**RAB1A, member RAS oncogene family (RAB1A), Oryctolagus cuniculus**

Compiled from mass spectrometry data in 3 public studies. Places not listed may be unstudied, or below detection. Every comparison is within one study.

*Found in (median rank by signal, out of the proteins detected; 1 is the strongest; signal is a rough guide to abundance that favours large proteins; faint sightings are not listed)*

* heart left ventricle — rank 340 of 4300 (1 study)
* seminal plasma — rank 200 of 460 (1 study)
* liver (Oryctolagus cuniculus with Rabbit haemorrhagic disease virus) — rank 480 of 1200 (1 study)
* liver — rank 520 of 1100 (1 study)